== Oryza sativa LOC_Os10g26130 (phenylalanine--tRNA ligase) ==

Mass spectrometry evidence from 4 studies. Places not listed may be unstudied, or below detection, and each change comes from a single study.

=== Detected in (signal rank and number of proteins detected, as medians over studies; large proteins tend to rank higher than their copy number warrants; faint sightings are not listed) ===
* leaf; rank 780 of 4500 (2 studies, 760 to 790)
* anther; rank 640 of 2000 (1 study)
* shoot (Oryza sativa with Rhizoctonia solani); rank 1200 of 4300 (1 study)
* shoot; rank 1300 of 4300 (1 study)
* leaf (Oryza sativa with Magnaporthe oryzae); rank 1200 of 2300 (1 study)